RAB6-interacting golgin (At5g51840) in Arabidopsis thaliana

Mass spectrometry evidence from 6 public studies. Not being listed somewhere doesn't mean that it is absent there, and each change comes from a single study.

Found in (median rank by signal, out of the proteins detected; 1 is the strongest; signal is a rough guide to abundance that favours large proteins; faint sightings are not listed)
* seedling; rank 3300 of 5400 (4 studies, 2400 to 3700)

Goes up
* pNHP2 line vs wild type [leaves of 28-day-old Arabidopsis thaliana plants]: 1.5× (n=3)

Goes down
* carbon starvation vs control with carbon [Arabidopsis thaliana Col-0 plants]: quantified only in control (n=4)
* nitrogen starvation vs control with nitrogen, in atg5 knockout [Arabidopsis thaliana plants]: 1.5× (n=4)
* nitrogen starvation vs control with nitrogen, in atg7 knockout [Arabidopsis thaliana plants]: 1.9× (n=4)
* carbon starvation vs control with carbon, in atg8 nine-gene mutant [Arabidopsis thaliana plants]: quantified only in atg8 control (n=4)